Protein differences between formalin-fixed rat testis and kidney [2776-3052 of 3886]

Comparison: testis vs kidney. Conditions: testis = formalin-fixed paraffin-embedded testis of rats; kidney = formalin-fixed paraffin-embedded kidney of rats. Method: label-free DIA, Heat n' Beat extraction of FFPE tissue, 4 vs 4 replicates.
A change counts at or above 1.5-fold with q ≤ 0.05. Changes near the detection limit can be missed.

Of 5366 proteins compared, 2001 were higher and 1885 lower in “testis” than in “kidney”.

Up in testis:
Pdxp (Chronophin): 2-fold, 4/4 agree
Dennd1a (DENN domain containing 1A): 2-fold, 4/4 agree
Scai (Suppressor of cancer cell invasion): 2-fold, 4/4 agree
Raver1 (Ribonucleoprotein PTB-binding 1): 2-fold, 4/4 agree
Rbm45 (RNA-binding protein 45): 2-fold, 4/4 agree
Usp9y (ubiquitinyl hydrolase 1): 2-fold, 4/4 agree
Htt: 2-fold, 4/4 agree
Tpp2 (Tripeptidyl-peptidase 2): 2-fold, 4/4 agree
Sart3 (Spliceosome associated factor 3, U4/U6 recycling protein): 2-fold, 4/4 agree
Ythdf1 (YTH domain-containing family protein): 2-fold, 4/4 agree
Adprh (ADP-ribosylhydrolase ARH1): 2-fold, 4/4 agree
Dvl1 (Segment polarity protein dishevelled homolog DVL-1): 2-fold, 4/4 agree
Sumo2 (Small ubiquitin-related modifier 2): 2-fold, 4/4 agree
Eif2b5 (Translation initiation factor eIF2B subunit epsilon): 2-fold, 4/4 agree
Nt5dc1 (5'-nucleotidase domain-containing protein 1): 2-fold, 4/4 agree
Cbfb (Core-binding factor subunit beta): 2-fold, 4/4 agree
Pdcd11: 2-fold, 4/4 agree
Nsfl1c (NSFL1 cofactor p47): 2-fold, 4/4 agree
Pdpr (Pyruvate dehydrogenase phosphatase regulatory subunit, mitochondrial): 2-fold, 4/4 agree
Wdr26 (WD repeat-containing protein 26): 2-fold, 4/4 agree
Gps1 (G protein pathway suppressor 1): 2-fold, 4/4 agree
Scamp1 (Secretory carrier-associated membrane protein 1): 2-fold, 4/4 agree
Me2 (Malic enzyme): 2-fold, 4/4 agree
Ciapin1 (Anamorsin): 2-fold, 4/4 agree
Ssu72 (RNA polymerase II subunit A C-terminal domain phosphatase SSU72): 2-fold, 4/4 agree
AC109542.1: 2-fold, 4/4 agree
Ywhae (14-3-3 protein epsilon): 2-fold, 4/4 agree
Prpf8 (Pre-mRNA-processing-splicing factor 8): 2-fold, 4/4 agree
Ube2v2 (Ubiquitin-conjugating enzyme E2 variant 2): 2-fold, 4/4 agree
Ube4b (Ubiquitin conjugation factor E4): 2-fold, 4/4 agree
Cpt2 (Carnitine O-palmitoyltransferase 2, mitochondrial): 2-fold, 4/4 agree
Xpo6 (Exportin-6): 2-fold, 4/4 agree
Psmc3: 2-fold, 4/4 agree
Ssb: 2-fold, 4/4 agree
Ddx43 (RNA helicase): 2-fold, 4/4 agree
Psmb5 (Proteasome subunit beta): 2-fold, 4/4 agree
Prpf4 (U4/U6 small nuclear ribonucleoprotein Prp4): 2-fold, 4/4 agree
Hdac1 (Histone deacetylase 1): 2-fold, 4/4 agree
Cops3 (COP9 signalosome complex subunit 3): 2-fold, 4/4 agree
Nudcd2 (NudC domain-containing protein 2): 2-fold, 4/4 agree
Leo1 (RNA polymerase-associated protein LEO1): 2-fold, 4/4 agree
Asap1 (Arf-GAP with SH3 domain, ANK repeat and PH domain-containing protein 1): 2-fold, 4/4 agree
Ywhaq (14-3-3 protein theta): 2-fold, 4/4 agree
Fbxl20: 2-fold, 4/4 agree
Faah (Fatty-acid amide hydrolase 1): 2-fold, 4/4 agree
Gnl1 (Guanine nucleotide-binding protein-like 1): 2-fold, 4/4 agree
Naa50 (N-alpha-acetyltransferase 50): 2-fold, 4/4 agree
Ppm1b (Protein phosphatase 1B): 2-fold, 4/4 agree
Rprd2 (Regulation of nuclear pre-mRNA domain containing 2): 2-fold, 4/4 agree
Paip1 (Polyadenylate-binding protein-interacting protein 1): 2-fold, 4/4 agree
Otub1 (Ubiquitin thioesterase OTUB1): 2-fold, 4/4 agree
Metap2 (Methionine aminopeptidase 2): 2-fold, 4/4 agree
Copg2 (Coatomer subunit gamma): 2-fold, 4/4 agree
Arih1 (RBR-type E3 ubiquitin transferase): 2-fold, 4/4 agree
Inpp5a (Inositol polyphosphate-5-phosphatase A): 2-fold, 4/4 agree
Mvd (Diphosphomevalonate decarboxylase): 2-fold, 4/4 agree
Pfkp (ATP-dependent 6-phosphofructokinase): 2-fold, 4/4 agree
Sf3b2: 2-fold, 4/4 agree
Jpt2 (Jupiter microtubule associated homolog 2): 2-fold, 4/4 agree
Gfpt1 (Glutamine--fructose-6-phosphate aminotransferase [isomerizing] 1): 2-fold, 4/4 agree
Ppp1r9b (Neurabin-2): 2-fold, 4/4 agree
Ccdc9b (Coiled-coil domain containing 9B): 2-fold, 4/4 agree
Gapvd1 (GTPase activating protein and VPS9 domains 1): 2-fold, 4/4 agree
Ppp2r5c: 2-fold, 4/4 agree
Eif4a2 (Eukaryotic initiation factor 4A-II): 2-fold, 4/4 agree
Luc7l: 2-fold, 4/4 agree
Exosc4 (Exosome complex component RRP41): 2-fold, 4/4 agree
Eif4a3 (Eukaryotic initiation factor 4A-III): 2-fold, 4/4 agree
Ccar1 (Cell division cycle and apoptosis regulator protein 1): 2-fold, 4/4 agree
Psma6 (Proteasome subunit alpha type-6): 2-fold, 4/4 agree
Dhx9 (ATP-dependent RNA helicase A): 2-fold, 4/4 agree
Dhx16 (Pre-mRNA-splicing factor ATP-dependent RNA helicase DHX16): 2-fold, 4/4 agree
Lsm4: 2-fold, 4/4 agree
Pold1 (DNA polymerase): 2-fold, 4/4 agree
Pelp1 (Proline-, glutamic acid- and leucine-rich protein 1): 2-fold, 4/4 agree
Wdr47 (WD repeat domain 47): 2-fold, 4/4 agree
Tubb2b (Tubulin beta-2B chain): 2-fold, 4/4 agree
Fubp1 (Far upstream element-binding protein 1): 2-fold, 4/4 agree
Snrpa1 (Small nuclear ribonucleoprotein polypeptide A'): 2-fold, 4/4 agree
Rab18 (Ras-related protein Rab-18): 2-fold, 4/4 agree
Dnajc3 (DnaJ homolog subfamily C member 3): 2-fold, 4/4 agree
Tardbp (TAR DNA-binding protein 43): 2-fold, 4/4 agree
Carnmt1 (Carnosine N-methyltransferase): 2-fold, 4/4 agree
Gtf2b (Transcription initiation factor IIB): 2-fold, 4/4 agree
Agpat4 (1-acyl-sn-glycerol-3-phosphate acyltransferase delta): 2-fold, 4/4 agree
Pa2g4 (Proliferation-associated protein 2G4): 1.9-fold, 4/4 agree
Arsl: 1.9-fold, 4/4 agree
Aida: 1.9-fold, 4/4 agree
Usp25 (Ubiquitin carboxyl-terminal hydrolase 25): 1.9-fold, 4/4 agree
Psmb6 (Proteasome subunit beta type-6): 1.9-fold, 4/4 agree
Dnajb2 (DnaJ heat shock protein family (Hsp40) member B2): 1.9-fold, 4/4 agree
Pafah1b2 (Platelet-activating factor acetylhydrolase IB subunit alpha2): 1.9-fold, 4/4 agree
Ccdc124 (Coiled-coil domain containing 124): 1.9-fold, 4/4 agree
Cdc42ep4 (CDC42 effector protein 4): 1.9-fold, 4/4 agree
Borcs6 (BLOC-1-related complex subunit 6): 1.9-fold, 4/4 agree
Eif2b4 (Translation initiation factor eIF2B subunit delta): 1.9-fold, 4/4 agree
Lzic (Protein LZIC): 1.9-fold, 4/4 agree
U2af2: 1.9-fold, 4/4 agree
Vipas39 (Spermatogenesis-defective protein 39 homolog): 1.9-fold, 4/4 agree
Dcaf7: 1.9-fold, 4/4 agree
Sf3a1 (Splicing factor 3A subunit 1): 1.9-fold, 4/4 agree
Cand2 (Cullin-associated NEDD8-dissociated protein 2): 1.9-fold, 4/4 agree
Cul4b (Cullin-4B): 1.9-fold, 4/4 agree
Abca3 (Phospholipid-transporting ATPase ABCA3): 1.9-fold, 4/4 agree
Ptgr1 (Prostaglandin reductase 1): 1.9-fold, 4/4 agree
Snx27 (Sorting nexin 27): 1.9-fold, 4/4 agree
Ube4a (Ubiquitin conjugation factor E4 A): 1.9-fold, 4/4 agree
Stub1 (E3 ubiquitin-protein ligase CHIP): 1.9-fold, 4/4 agree
Trappc1 (Trafficking protein particle complex subunit 1): 1.9-fold, 4/4 agree
Fuca1 (Tissue alpha-L-fucosidase): 1.9-fold, 4/4 agree
Dctn6 (Dynactin subunit 6): 1.9-fold, 4/4 agree
Thnsl1 (Threonine synthase-like 1): 1.9-fold, 4/4 agree
LOC120102832 (RNA-binding protein 12B-A-like): 1.9-fold, 4/4 agree
Sf3b3 (Splicing factor 3B subunit 3): 1.9-fold, 4/4 agree
Usp39 (Ubiquitin carboxyl-terminal hydrolase 39): 1.9-fold, 4/4 agree
Bola2l2 (BolA-like protein 2): 1.9-fold, 4/4 agree
Exosc8 (Ribosomal RNA-processing protein 43): 1.9-fold, 4/4 agree
Tnpo2 (Transportin 2): 1.9-fold, 4/4 agree
Nudt21 (Cleavage and polyadenylation specificity factor subunit 5): 1.9-fold, 4/4 agree
Cops2 (COP9 signalosome complex subunit 2): 1.9-fold, 4/4 agree
Cops4 (COP9 signalosome complex subunit 4): 1.9-fold, 4/4 agree
Hnrnpk (Heterogeneous nuclear ribonucleoprotein K): 1.9-fold, 4/4 agree
Wapl (Wings apart-like protein homolog): 1.9-fold, 4/4 agree
Itpr3 (Inositol 1,4,5-trisphosphate-gated calcium channel ITPR3): 1.9-fold, 4/4 agree
Fdxr (NADPH:adrenodoxin oxidoreductase, mitochondrial): 1.9-fold, 4/4 agree
Mydgf (Myeloid-derived growth factor): 1.9-fold, 4/4 agree
Camk2d (Calcium/calmodulin-dependent protein kinase type II subunit delta): 1.9-fold, 4/4 agree
Get4 (Sad1 and UNC84 domain containing 1): 1.9-fold, 4/4 agree
Cog6 (Conserved oligomeric Golgi complex subunit 6): 1.9-fold, 4/4 agree
Cpsf3 (Cleavage and polyadenylation specific factor 3): 1.9-fold, 4/4 agree
Hectd4 (HECT domain E3 ubiquitin protein ligase 4): 1.9-fold, 4/4 agree
Tbcc (Tubulin folding cofactor C): 1.9-fold, 4/4 agree
Pex11b: 1.9-fold, 4/4 agree
Tpm2: 1.9-fold, 4/4 agree
Srsf1 (Serine/arginine-rich splicing factor 1): 1.9-fold, 4/4 agree
Sel1l (SEL1L adaptor subunit of SYVN1 ubiquitin ligase): 1.9-fold, 4/4 agree
Abcf2 (ATP binding cassette subfamily F member 2): 1.9-fold, 4/4 agree
Pes1 (Pescadillo homolog): 1.9-fold, 4/4 agree
Wdr5 (WD repeat-containing protein 5): 1.9-fold, 4/4 agree

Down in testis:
Abraxas2 (Abraxas 2, BRISC complex subunit): 2.3-fold, 4/4 agree
Hibch (3-hydroxyisobutyryl-CoA hydrolase, mitochondrial): 2.3-fold, 4/4 agree
Iba57 (Iron-sulfur cluster assembly factor IBA57, mitochondrial): 2.3-fold, 4/4 agree
Mrps11: 2.2-fold, 4/4 agree
Ikbkg (NF-kappa-B essential modulator): 2.2-fold, 2/2 agree
Cisd2 (CDGSH iron sulfur domain 2): 2.2-fold, 4/4 agree
Pon1 (Serum paraoxonase/arylesterase 1): 2.2-fold, 4/4 agree
Snx7 (Sorting nexin 7): 2.2-fold, 4/4 agree
Tbc1d13 (TBC1 domain family member 13): 2.2-fold, 4/4 agree
Pnpla6 (Patatin-like phospholipase domain containing 6): 2.2-fold, 4/4 agree
Synj2bp (Synaptojanin-2-binding protein): 2.2-fold, 4/4 agree
Dysf (Dysferlin): 2.2-fold, 4/4 agree
Scrn2 (Secernin-2): 2.2-fold, 4/4 agree
Arhgap17 (Rho GTPase-activating protein 17): 2.2-fold, 4/4 agree
S100a4 (Protein S100-A4): 2.2-fold, 4/4 agree
Apoc3 (Apolipoprotein C-III): 2.2-fold, 4/4 agree
Rras (Ras-related protein R-Ras): 2.2-fold, 4/4 agree
Dhodh (Dihydroorotate dehydrogenase (quinone), mitochondrial): 2.2-fold, 4/4 agree
H2bc18 (Histone H3): 2.2-fold, 4/4 agree
Phactr4 (Phosphatase and actin regulator 4): 2.2-fold, 4/4 agree
Tufm (Elongation factor Tu, mitochondrial): 2.2-fold, 4/4 agree
Sec24d (SEC24 homolog D, COPII coat complex component): 2.2-fold, 4/4 agree
Actr1b (Actin related protein 1B): 2.2-fold, 4/4 agree
Ahcy (Adenosylhomocysteinase): 2.2-fold, 4/4 agree
Gpd1l (Glycerol-3-phosphate dehydrogenase [NAD(+)]): 2.2-fold, 4/4 agree
Gapdhs (Glyceraldehyde-3-phosphate dehydrogenase, testis-specific): 2.2-fold, 4/4 agree
Gipc1 (PDZ domain-containing protein GIPC1): 2.2-fold, 4/4 agree
Gsdmd (Gasdermin D): 2.2-fold, 4/4 agree
Gapdh (Glyceraldehyde-3-phosphate dehydrogenase): 2.2-fold, 4/4 agree
Pcbd2 (Thioredoxin domain containing 15): 2.2-fold, 4/4 agree
Mrps31 (Small ribosomal subunit protein mS31): 2.2-fold, 4/4 agree
Mrps21 (Mitochondrial ribosomal protein S21): 2.2-fold, 4/4 agree
Clpx (ATP-dependent clpX-like chaperone, mitochondrial): 2.2-fold, 4/4 agree
Pacsin3 (Protein kinase C and casein kinase substrate in neurons 3): 2.2-fold, 4/4 agree
Pgm2 (Phosphoglucomutase 2): 2.2-fold, 4/4 agree
Gnb2 (Guanine nucleotide-binding protein G(I)/G(S)/G(T) subunit beta-2): 2.2-fold, 4/4 agree
Vtn (Aa1018): 2.2-fold, 4/4 agree
Nol7 (Nucleolar protein 7): 2.2-fold, 4/4 agree
AABR07021573.2 (Uncharacterized protein): 2.2-fold, 4/4 agree
Gpi (Glucose-6-phosphate isomerase): 2.2-fold, 4/4 agree
Uckl1: 2.2-fold, 2/2 agree
Gla (Alpha-galactosidase): 2.2-fold, 4/4 agree
Cp (Ceruloplasmin): 2.2-fold, 4/4 agree
Ecm1 (Extracellular matrix protein 1): 2.2-fold, 4/4 agree
Ctsd (Cathepsin D): 2.2-fold, 4/4 agree
Sipa1 (Signal-induced proliferation-associated protein 1): 2.2-fold, 4/4 agree
Anxa7: 2.2-fold, 4/4 agree
Nln (Neurolysin, mitochondrial): 2.2-fold, 4/4 agree
Opa1 (Dynamin-like GTPase OPA1, mitochondrial): 2.2-fold, 4/4 agree
Mrpl28 (Large ribosomal subunit protein bL28m): 2.2-fold, 4/4 agree
Apip (Methylthioribulose-1-phosphate dehydratase): 2.2-fold, 4/4 agree
Stau1 (Double-stranded RNA-binding protein Staufen homolog 1): 2.2-fold, 4/4 agree
Itga5: 2.2-fold, 4/4 agree
Timm10 (Mitochondrial import inner membrane translocase subunit Tim10): 2.2-fold, 4/4 agree
Col4a3 (Collagen type IV alpha 3 chain): 2.2-fold, 4/4 agree
Tbc1d8b (TBC1 domain family member 8B): 2.2-fold, 4/4 agree
Dlat (Dihydrolipoyllysine-residue acetyltransferase component of pyruvate dehydrogenase complex, mitochondrial): 2.2-fold, 4/4 agree
Gatc (Glutamyl-tRNA(Gln) amidotransferase subunit C, mitochondrial): 2.2-fold, 4/4 agree
Phkb (Phosphorylase b kinase regulatory subunit): 2.2-fold, 4/4 agree
Gna13 (Guanine nucleotide-binding protein subunit alpha-13): 2.2-fold, 4/4 agree
Ccdc43 (Coiled-coil domain-containing protein 43): 2.2-fold, 4/4 agree
Depdc7 (DEP domain-containing protein 7): 2.2-fold, 4/4 agree
Diaph2 (Diaphanous-related formin 2): 2.2-fold, 4/4 agree
Ppp2r5a (Serine/threonine-protein phosphatase 2A 56 kDa regulatory subunit): 2.2-fold, 3/3 agree
Gng12 (Guanine nucleotide-binding protein subunit gamma): 2.2-fold, 4/4 agree
Rab9a (Ras-related protein Rab-9A): 2.2-fold, 4/4 agree
Rab11fip5 (Rab11 family-interacting protein 5): 2.2-fold, 4/4 agree
Gbe1 (1,4-alpha-glucan branching enzyme): 2.2-fold, 4/4 agree
Sars2 (Serine--tRNA ligase, mitochondrial): 2.1-fold, 4/4 agree
Rhoa (Transforming protein RhoA): 2.1-fold, 4/4 agree
Pnp (Purine nucleoside phosphorylase): 2.1-fold, 4/4 agree
Vasp (Vasodilator-stimulated phosphoprotein): 2.1-fold, 4/4 agree
Mrpl44: 2.1-fold, 4/4 agree
Fam234a (Protein FAM234A): 2.1-fold, 4/4 agree
Bcl2l13 (Bcl2-like 13): 2.1-fold, 4/4 agree
Fut11 (GDP-fucose protein O-fucosyltransferase 4): 2.1-fold, 4/4 agree
Anxa13 (Annexin): 2.1-fold, 4/4 agree
LOC100361008 (Cytochrome c oxidase subunit 5A, mitochondrial): 2.1-fold, 4/4 agree
Mtarc2 (Mitochondrial amidoxime reducing component 2): 2.1-fold, 4/4 agree
Suclg1 (Succinate--CoA ligase [ADP/GDP-forming] subunit alpha, mitochondrial): 2.1-fold, 4/4 agree
Stx16 (Syntaxin 16): 2.1-fold, 4/4 agree
Mrps16: 2.1-fold, 4/4 agree
Kras (GTPase KRas): 2.1-fold, 4/4 agree
Gbp7 (Guanylate binding protein 7): 2.1-fold, 4/4 agree
Hpgd (15-hydroxyprostaglandin dehydrogenase [NAD(+)]): 2.1-fold, 2/2 agree
Arap1 (Arf-GAP with Rho-GAP domain, ANK repeat and PH domain-containing protein 1): 2.1-fold, 4/4 agree
Pdf (Peptide deformylase): 2.1-fold, 4/4 agree
Wasf2 (Wiskott-Aldrich syndrome protein family member): 2.1-fold, 4/4 agree
Psat1 (Phosphoserine aminotransferase): 2.1-fold, 4/4 agree
Sphk2: 2.1-fold, 4/4 agree
Fkbp15 (peptidylprolyl isomerase): 2.1-fold, 4/4 agree
Gmppa (Mannose-1-phosphate guanylyltransferase regulatory subunit alpha): 2.1-fold, 4/4 agree
Myo5b (Myosin Vb): 2.1-fold, 4/4 agree
Coasy (Bifunctional coenzyme A synthase): 2.1-fold, 4/4 agree
Prkca (Protein kinase C alpha type): 2.1-fold, 4/4 agree
Adpgk (ADP-dependent glucokinase): 2.1-fold, 4/4 agree
Coq5 (2-methoxy-6-polyprenyl-1,4-benzoquinol methylase, mitochondrial): 2.1-fold, 4/4 agree
Kbtbd11 (Kelch repeat and BTB domain containing 11): 2.1-fold, 4/4 agree
Mrps2 (Mitochondrial ribosomal protein S2): 2.1-fold, 4/4 agree
Lrpprc (Leucine-rich PPR motif-containing protein, mitochondrial): 2.1-fold, 4/4 agree
Arl6ip1 (ADP-ribosylation factor like GTPase 6 interacting protein 1): 2.1-fold, 4/4 agree
ENSRNOG00000068856: 2.1-fold, 4/4 agree
Mtdh (Protein LYRIC): 2.1-fold, 4/4 agree
Magi1 (Membrane-associated guanylate kinase, WW and PDZ domain-containing protein 1): 2.1-fold, 2/2 agree
Ccny (Cyclin Y): 2.1-fold, 4/4 agree
Arl9 (ADP-ribosylation factor like GTPase 9): 2.1-fold, 4/4 agree
Mrpl48 (Mitochondrial ribosomal protein L48): 2.1-fold, 4/4 agree
Rab35 (Ras-related protein Rab-35): 2.1-fold, 4/4 agree
Mtm1 (Myotubularin): 2.1-fold, 4/4 agree
Picalm (Phosphatidylinositol binding clathrin assembly protein): 2.1-fold, 4/4 agree
Pde12 (2',5'-phosphodiesterase 12): 2.1-fold, 4/4 agree
Parp14 (Poly [ADP-ribose] polymerase): 2.1-fold, 2/2 agree
Lxn (Latexin): 2.1-fold, 4/4 agree
Gmppb: 2.1-fold, 4/4 agree
Odr4 (Protein odr-4 homolog): 2.1-fold, 4/4 agree
Phb2 (Prohibitin-2): 2.1-fold, 4/4 agree
Cltc (Clathrin heavy chain): 2.1-fold, 4/4 agree
Nadk2 (NAD kinase 2, mitochondrial): 2.1-fold, 4/4 agree
Mipep (Mitochondrial intermediate peptidase): 2.1-fold, 4/4 agree
Tnxb (Tenascin XB): 2.1-fold, 4/4 agree
Stag2 (Cohesin subunit SA): 2.1-fold, 3/3 agree
Ap1b1 (AP complex subunit beta): 2.1-fold, 4/4 agree
Degs1 (Sphingolipid delta(4)-desaturase DES1): 2.1-fold, 4/4 agree
Arhgef28 (Rho guanine nucleotide exchange factor 28): 2.1-fold, 4/4 agree
Ppfibp2 (PPFIA binding protein 2): 2.1-fold, 4/4 agree
Tomm40 (Translocase of outer mitochondrial membrane 40): 2.1-fold, 4/4 agree
H6pd: 2.1-fold, 4/4 agree
Tkfc (Triokinase/FMN cyclase): 2.1-fold, 4/4 agree
Vps26c (VPS26 endosomal protein sorting factor C): 2.1-fold, 4/4 agree
ENSRNOG00000068816 (Large ribosomal subunit protein mL50): 2-fold, 4/4 agree
Mrpl38 (Large ribosomal subunit protein mL38): 2-fold, 4/4 agree
Efnb1 (Ephrin-B1): 2-fold, 4/4 agree
Rhoc (Ras homolog gene family, member C): 2-fold, 4/4 agree
Mrpl12 (Large ribosomal subunit protein bL12m): 2-fold, 4/4 agree
Mrpl24 (Large ribosomal subunit protein uL24m): 2-fold, 4/4 agree
Mrps35 (Mitochondrial ribosomal protein S35): 2-fold, 4/4 agree
Sorl1 (Sortilin-related receptor): 2-fold, 4/4 agree
Mrpl23 (Large ribosomal subunit protein uL23m): 2-fold, 4/4 agree